## RBG3 (Glycine-rich RNA-binding protein 3, mitochondrial), Arabidopsis thaliana

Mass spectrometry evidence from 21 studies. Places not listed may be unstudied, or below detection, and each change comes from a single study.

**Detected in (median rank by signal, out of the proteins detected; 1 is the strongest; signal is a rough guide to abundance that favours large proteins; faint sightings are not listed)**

mature pollen — rank 490 of 3700 (1 study)
cell suspension culture — rank 1200 of 4800 (1 study)
whole plant — rank 1700 of 7700 (2 studies, 1200 to 2200)
root — rank 1700 of 7600 (3 studies, 1400 to 2400)
cultured cells — rank 1400 of 3500 (3 studies, 1100 to 1600)
seedling — rank 2000 of 5800 (7 studies, 790 to 2300)
embryo — rank 1300 of 1900 (1 study)
shoot — rank 3000 of 5300 (2 studies, 2800 to 3100)

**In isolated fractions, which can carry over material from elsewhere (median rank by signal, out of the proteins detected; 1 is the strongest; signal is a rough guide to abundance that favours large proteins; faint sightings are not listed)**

cell suspension culture, soluble fraction — rank 440 of 6000 (1 study)

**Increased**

ciaf1-1 mutant vs wild type Col-0, in leaves of mature rosette of Arabidopsis thaliana: 1.4x (n=2)
lon1-1 mutant vs wild type Col-0, in 8-day-old dark-grown seedlings of Arabidopsis thaliana: 2.4x (n=3)

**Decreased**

72 h white light vs 0 h (etiolated), in whole seedlings of Arabidopsis thaliana Col-0 grown 3 days in the dark: 1.5x (n=3)
carbon starvation vs control with carbon, in atg5 knockout, in Arabidopsis thaliana plants: 2.1x (n=4)
carbon starvation vs control with carbon, in atg7 knockout, in Arabidopsis thaliana plants: 2.4x (n=4)
carbon starvation vs control with carbon, in atg8 nine-gene mutant, in Arabidopsis thaliana plants: 2.3x (n=4)